**Arabidopsis thaliana At3g07170 – Sterile alpha motif (SAM) domain-containing protein**

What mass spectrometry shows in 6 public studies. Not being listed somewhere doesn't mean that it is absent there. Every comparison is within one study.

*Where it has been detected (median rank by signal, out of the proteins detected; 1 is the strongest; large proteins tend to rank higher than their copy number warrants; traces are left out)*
- seedling — #2800 of 5100 (4 studies, 2400 to 2900)

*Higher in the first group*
- leaves of 28-day-old Arabidopsis thaliana plants | pNHP2 line vs wild type | 1.5-fold (n=3)

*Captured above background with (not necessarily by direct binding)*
- streptavidin pull-downs from 10-day-old Arabidopsis thaliana seedlings | ACINUS-TurboID vs TurboID-YFP control | quantified only in ACINUS-TurboID (n=3)
- streptavidin pull-downs from 10-day-old Arabidopsis thaliana seedlings | ACINUSΔRSB-TurboID vs TurboID-YFP control | quantified only in ACINUS ΔRSB-TurboID (n=3)
- streptavidin pull-downs from 10-day-old Arabidopsis thaliana seedlings | SR45-TurboID vs TurboID-YFP control | quantified only in SR45-TurboID (n=3)